**rimO – Ribosomal protein uS12 methylthiotransferase RimO in Clostridioides difficile [Q18BJ2]**

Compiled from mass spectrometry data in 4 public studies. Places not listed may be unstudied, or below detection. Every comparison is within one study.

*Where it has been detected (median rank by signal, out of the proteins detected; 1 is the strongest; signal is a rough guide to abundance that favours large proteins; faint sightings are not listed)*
- spores — no. 540 of 1100 (1 study)
- cultured cells — no. 710 of 1600 (3 studies, 700 to 850)
- cultured cells (Clostridioides difficile with Agathobacter rectalis) — no. 860 of 1700 (1 study)